# UBE2D3 UBC core domain-containing protein in Gallus gallus

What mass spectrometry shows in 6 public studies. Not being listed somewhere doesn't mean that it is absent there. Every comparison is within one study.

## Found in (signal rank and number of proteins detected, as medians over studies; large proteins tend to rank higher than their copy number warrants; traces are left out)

• chondrogenic micromass culture — no. 700 of 5900 (1 study)
• brain — no. 930 of 6300 (1 study)
• breast muscle — no. 480 of 1300 (1 study)
• bursa of Fabricius (Gallus gallus with Reticuloendotheliosis virus) — no. 2700 of 5600 (1 study)

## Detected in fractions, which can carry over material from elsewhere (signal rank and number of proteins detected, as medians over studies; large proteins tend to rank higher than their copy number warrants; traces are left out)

• DT40 cells, chromatin — no. 190 of 4200 (1 study)

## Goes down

• chondrogenic micromass cultures from chicken embryonic limb bud chondroprogenitor cells; day 15 vs day 1 of chondrogenic culture: 1.6x (n=3)
• chondrogenic micromass cultures from chicken embryonic limb bud chondroprogenitor cells; day 6 vs day 1 of chondrogenic culture: 2.1x (n=3)

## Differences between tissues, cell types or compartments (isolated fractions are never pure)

• Gallus gallus embryo cells; migrasomes (collagen) vs cell body: 1.7x lower (n=3)
• Gallus gallus embryo cells; migrasomes (trypsin) vs cell body: 2x lower (n=2)